Title: Uqcr10 (Cytochrome b-c1 complex subunit 9), Mus musculus (entries 1 to 204 of 408)

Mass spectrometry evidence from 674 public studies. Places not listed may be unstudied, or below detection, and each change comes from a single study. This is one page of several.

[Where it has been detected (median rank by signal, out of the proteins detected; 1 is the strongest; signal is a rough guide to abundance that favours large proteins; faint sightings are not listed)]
* liver-recruited macrophages  #73 of 4600 (1 study)
* adipose tissue  #98 of 6500 (1 study)
* hippocampal CA pyramidal cell layer  #140 of 3800 (1 study)
* brown adipose tissue  #150 of 4000 (10 studies, middle half 100 to 340)
* dentate gyrus granule cell layer  #160 of 3700 (1 study)
* kidney tubules  #220 of 6100 (2 studies, 180 to 260)
* right ventricle  #200 of 4900 (3 studies, 190 to 370)
* heart infarct border zone  #180 of 2900 (1 study)
* left ventricle  #240 of 4800 (5 studies, 120 to 860)
* intestine  #300 of 7600 (3 studies, 300 to 2200)
* small intestine epithelium  #250 of 4200 (2 studies, 230 to 260)
* pancreatic epithelial cells  #280 of 5400 (1 study)
* heart  #230 of 3400 (36 studies, middle half 120 to 480)
* skeletal muscle fibers  #160 of 1500 (3 studies, 140 to 450)
* soleus muscle  #250 of 3500 (8 studies, middle half 130 to 330)
* corpus callosum  #320 of 5100 (2 studies, 270 to 370)
* intestinal smooth muscle  #140 of 960 (1 study)
* brainstem  #320 of 5000 (2 studies, 230 to 420)
* intestinal epithelial cells  #420 of 7300 (1 study)
* marginal zone B cells  #350 of 4900 (1 study)
* sperm  #330 of 4200 (3 studies, 210 to 1200)
* splenic marginal zone B cells  #350 of 4900 (1 study)
* kidney  #370 of 4800 (24 studies, middle half 250 to 670)
* MIN6 cells  #300 of 3000 (1 study)
* gastrocnemius muscle  #260 of 2300 (8 studies, middle half 120 to 540)
* Purkinje cells  #300 of 2600 (1 study)
* peritoneal macrophages  #480 of 6800 (1 study)
* superior mesenteric artery  #290 of 2400 (1 study)
* pancreas  #510 of 7000 (3 studies, 180 to 940)
* intestinal villus  #200 of 1000 (1 study)
* left atrium  #460 of 5500 (1 study)
* tibialis anterior muscle  #280 of 1900 (4 studies, 180 to 630)
* skeletal muscle  #350 of 3000 (16 studies, middle half 210 to 630)
* small intestine  #510 of 6000 (2 studies, 430 to 580)
* stomach  #580 of 7700 (3 studies, 530 to 620)
* fetal liver HSPCs  #410 of 3800 (1 study)
* intestinal crypt (Paneth cell-enriched)  #210 of 1000 (1 study)
* triceps brachii muscle  #310 of 2000 (1 study)
* quadriceps muscle  #420 of 3700 (2 studies, 120 to 730)
* cerebellum  #420 of 3400 (11 studies, middle half 340 to 960)
* circle of Willis  #460 of 4000 (1 study)
* Hoxb8 progenitor cells  #530 of 4800 (1 study)
* mixed forebrain culture  #440 of 3300 (1 study)
* medial forebrain bundle  #300 of 1500 (1 study)
* large intestine  #660 of 7300 (1 study)
* pancreatic cancer organoids  #550 of 5100 (1 study)
* pelvis  #610 of 6100 (1 study)
* ventral mesencephalon  #300 of 1500 (1 study)
* primary hepatocytes  #560 of 4900 (2 studies, 200 to 920)
* right atrium  #600 of 5500 (1 study)
* spinal cord  #480 of 3300 (5 studies, 280 to 1300)
* hippocampus  #530 of 4000 (40 studies, middle half 350 to 930)
* pancreatic cancer cells  #710 of 7100 (1 study)
* brain endothelial cells  #600 of 4900 (4 studies, 190 to 1300)
* forearm bone  #690 of 6400 (1 study)
* Hoxb8-derived neutrophils  #540 of 3900 (1 study)
* glomerulus  #570 of 4200 (3 studies, 320 to 640)
* astrocytes  #730 of 6800 (2 studies, 180 to 1300)
* prostate  #490 of 3100 (2 studies, 360 to 610)
* colon absorptive progenitor cells  #360 of 1600 (1 study)
* cerebral cortex  #610 of 4800 (14 studies, middle half 390 to 1000)
* cardiac outflow tract  #710 of 6200 (1 study)
* bone marrow  #710 of 6200 (3 studies, 300 to 1900)
* embryonic cerebral cortex  #710 of 6200 (2 studies, 660 to 760)
* caudate putamen  #350 of 1500 (1 study)
* calvaria  #640 of 4600 (1 study)
* dorsal root ganglion  #850 of 7900 (3 studies, 660 to 2500)
* Neuro-2a cells  #690 of 5200 (4 studies, 280 to 1200)
* heart left ventricle  #490 of 2500 (8 studies, middle half 310 to 720)
* colon enterocytes  #380 of 1500 (1 study)
* aortic root  #480 of 2400 (1 study)
* spinal cord macrophages  #890 of 8400 (1 study)
* hypothalamus  #550 of 3200 (6 studies, 220 to 1300)
* neuroblastoma tumor  #900 of 8200 (2 studies, 780 to 1000)
* hematopoietic progenitor cells  #800 of 6600 (1 study)
* gastric epithelial cells  #650 of 4400 (1 study)
* C2C12 myotubes  #610 of 3800 (3 studies, 600 to 1000)
* brain  #710 of 5200 (36 studies, middle half 430 to 1200)
* jejunum  #740 of 5400 (3 studies, 720 to 830)
* Hepa 1-6 cells  #790 of 6100 (2 studies, 470 to 1100)
* bone marrow-derived macrophages (Mus musculus with Mycobacterium avium)  #480 of 2100 (1 study)
* epididymal white adipose tissue  #830 of 6200 (3 studies, 480 to 2900)
* femur  #830 of 6200 (1 study)
* retina  #730 of 4500 (9 studies, middle half 530 to 1300)
* GT1-7 cells  #670 of 3700 (1 study)
* kidney cortex  #460 of 1800 (1 study)
* cortical cultures  #740 of 4200 (1 study)
* cultured microglia  #970 of 7000 (1 study)
* subcutaneous white adipose tissue  #900 of 6100 (3 studies, 700 to 2400)
* blood myeloid cells  #910 of 6000 (1 study)
* liver  #820 of 4800 (79 studies, middle half 610 to 1200)
* ovary  #990 of 6900 (2 studies, 710 to 1300)
* cardiomyocytes  #510 of 1800 (3 studies, 130 to 690)
* striatum  #880 of 5200 (6 studies, 400 to 3500)
* cone photoreceptors  #410 of 1100 (1 study)
* spleen  #1000 of 7000 (10 studies, middle half 870 to 1600)
* colon crypt stem cells  #500 of 1600 (1 study)
* colon  #740 of 3400 (9 studies, middle half 500 to 920)
* aorta  #760 of 3600 (5 studies, 620 to 910)
* rectus femoris muscle  #680 of 2700 (1 study)
* calvarial osteoblasts  #920 of 4800 (1 study)
* colon secretory progenitor cells  #450 of 1100 (1 study)
* thymus  #1200 of 7800 (3 studies, 700 to 1300)
* diaphragm  #1000 of 6100 (1 study)
* oocytes  #920 of 4700 (2 studies, 610 to 1200)
* colon tuft cells  #380 of 830 (1 study)
* J774A.1 cells  #1000 of 5900 (1 study)
* ventral tegmental area  #770 of 3200 (1 study)
* gonadal adipose tissue  #1100 of 6400 (1 study)
* gonadal white adipocytes  #1200 of 7600 (1 study)
* cortex  #790 of 3400 (4 studies, 720 to 1800)
* skin  #1000 of 5500 (2 studies, 560 to 1500)
* kidney (Mus musculus with Mouse kidney parvovirus)  #630 of 2100 (1 study)
* microglia  #1000 of 5600 (10 studies, middle half 530 to 1300)
* lung  #1100 of 5700 (17 studies, middle half 790 to 1700)
* ileum  #860 of 3600 (2 studies, 470 to 1300)
* urine  #640 of 2000 (1 study)
* primary neurons  #1400 of 9200 (1 study)
* testis  #1100 of 5900 (7 studies, 540 to 3700)
* distal colon  #1100 of 6000 (1 study)
* olfactory bulb  #780 of 2800 (1 study)
* cortical cultures (Mus musculus with Human alphaherpesvirus 1)  #950 of 4100 (1 study)
* proximal colon  #1100 of 5900 (1 study)
* CD8+ T cells  #1200 of 6700 (9 studies, middle half 690 to 1900)
* small cell lung cancer cells  #1100 of 5700 (1 study)
* MEF cells  #1100 of 5100 (1 study)
* muscle  #930 of 3500 (3 studies, 440 to 1700)
* dentate gyrus  #1100 of 4700 (1 study)
* subcutaneous adipose tissue  #1300 of 6200 (2 studies, 610 to 1900)
* sciatic nerve  #1300 of 6400 (5 studies, 990 to 2000)
* osteoclasts  #950 of 3400 (1 study)
* embryonic fibroblasts  #1300 of 6400 (18 studies, middle half 1200 to 1700)
* intestinal organoids  #1100 of 4600 (3 studies, 420 to 1200)
* round spermatids  #1300 of 6100 (2 studies, 360 to 2300)
* ileum (Mus musculus with Schistosoma mansoni)  #560 of 1100 (1 study)
* rod photoreceptors  #560 of 1100 (1 study)
* back skin  #1100 of 3600 (1 study)
* cecum  #1200 of 4200 (1 study)
* pancreatic islets  #1500 of 7200 (4 studies, 800 to 2900)
* MII oocytes  #1300 of 5200 (2 studies, 700 to 2000)
* T cells  #1600 of 7400 (1 study)
* late 1-cell embryo  #1300 of 5200 (2 studies, 600 to 2100)
* late 2-cell embryo  #1300 of 5200 (2 studies, 580 to 2100)
* hippocampal slice culture  #820 of 1800 (1 study)
* nucleus accumbens  #860 of 1900 (3 studies, 330 to 2000)
* cortical GFP-negative cells  #1200 of 3900 (2 studies, 810 to 1700)
* Pfa1 cells  #1300 of 4100 (1 study)
* B cells  #1600 of 6000 (1 study)
* 1-cell embryo  #1000 of 2500 (1 study)
* Th17 cells  #1100 of 3100 (1 study)
* frontal cortex  #1100 of 2800 (2 studies, 580 to 1600)
* kidney medullary cells  #1300 of 4200 (1 study)
* granulosa cells  #1200 of 3200 (1 study)
* naive CD4+ T cells  #1100 of 3100 (1 study)
* activated splenocytes  #1500 of 5000 (1 study)
* motor cortex  #960 of 2100 (1 study)
* intestinal crypts  #1300 of 3800 (2 studies, 260 to 2300)
* hepatocytes  #1500 of 5300 (4 studies, 580 to 4000)
* spleen T cells  #1200 of 3300 (1 study)
* embryonic stem cells  #1600 of 5700 (14 studies, middle half 1300 to 2200)
* visceral adipose tissue  #1700 of 6300 (2 studies, 750 to 2600)
* splenic red pulp macrophages  #1700 of 6400 (1 study)
* CD4+ T cells  #1700 of 6600 (6 studies, 1100 to 2600)
* thalamus  #1600 of 5200 (2 studies, 310 to 2800)
* NCU10K cells  #1300 of 3600 (1 study)
* abscess interface (Mus musculus with Staphylococcus aureus)  #1000 of 2200 (1 study)
* retinal progenitor cells  #1500 of 4700 (1 study)
* 2-cell embryo  #1100 of 2200 (1 study)
* colon epithelial cells  #1500 of 4700 (5 studies, 210 to 2100)
* neural stem cells  #1400 of 4000 (3 studies, 860 to 2500)
* Paneth cells (Mus musculus with Salmonella enterica)  #1500 of 4600 (1 study)
* hippocampal graft (Homo sapiens with Mus musculus)  #2000 of 7600 (1 study)
* Y1 cells  #1300 of 3400 (1 study)
* cancer-associated fibroblasts  #1700 of 5500 (1 study)
* blastocyst  #1500 of 4300 (4 studies, 640 to 2000)
* bone marrow inflammatory monocytes  #1900 of 6700 (1 study)
* 4-cell embryo  #1400 of 3600 (2 studies, 790 to 2000)
* Paneth cells  #1600 of 4600 (1 study)
* somites  #2100 of 7500 (1 study)
* hippocampal neurons  #2100 of 7300 (2 studies, 620 to 3500)
* splenic CD4+ T cells  #990 of 1700 (1 study)
* anterior presomitic mesoderm  #2100 of 7500 (1 study)
* bone marrow-derived macrophages  #1900 of 6200 (7 studies, 570 to 5000)
* suprachiasmatic nucleus  #940 of 1500 (1 study)
* 8-cell embryo  #1200 of 2400 (3 studies, 980 to 2200)
* mIMCD-3 cells  #1700 of 5100 (2 studies, 870 to 2600)
* kidney abscess (Mus musculus with Staphylococcus aureus)  #1100 of 2100 (1 study)
* cortical thymic epithelial cells  #1400 of 2900 (1 study)
* reprogrammed hepatocytes  #1600 of 3800 (1 study)
* spinal cord neural stem cells  #1800 of 5400 (1 study)
* bEnd.3 cells  #1800 of 5300 (2 studies)
* RAW264.7 cells  #1800 of 5300 (3 studies, 1700 to 2300)
* RAW264.7 cells (Mus musculus with Streptococcus suis)  #1300 of 2800 (1 study)
* embryo  #1900 of 5400 (2 studies, 1400 to 2400)
* AML12 cells  #1600 of 4100 (3 studies, 1000 to 1800)
* pericytes  #1800 of 5000 (1 study)
* immortalized macrophages  #1800 of 4900 (1 study)
* NIH-3T3 cells  #1800 of 4900 (5 studies, 1200 to 2600)
* posterior presomitic mesoderm  #2300 of 7400 (1 study)
* thoracic aorta  #2400 of 7900 (1 study)
* gastruloids  #1900 of 5000 (1 study)
* AML cells  #2000 of 5600 (1 study)
* LM3 cells  #2100 of 5800 (1 study)
* colon epithelium (Mus musculus with Citrobacter rodentium)  #2200 of 6300 (1 study)